## Chromatin assembly factor 1 subunit A (chaf1a) in Danio rerio [A0JMK9]

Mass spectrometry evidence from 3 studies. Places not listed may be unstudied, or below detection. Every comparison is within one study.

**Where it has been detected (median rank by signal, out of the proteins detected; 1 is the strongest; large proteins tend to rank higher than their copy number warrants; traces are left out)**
- embryo | no. 2800 of 5700 (2 studies, 2000 to 3700)
- PAC2 cells | no. 4400 of 6400 (1 study)

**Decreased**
- day 14 (stationary phase) vs day 8 (exponential phase), in zebrafish PAC2 embryonic cell line cultured cells: 2.5x (n=4)
- day 28 (late stationary phase) vs day 4 (early exponential phase), in zebrafish PAC2 embryonic cell line cultured cells: 8x (n=3)
- day 18 (early stationary phase) vs day 7 (mid-exponential phase), in zebrafish PAC2 embryonic cell line cultured cells: 6.2x (n=3)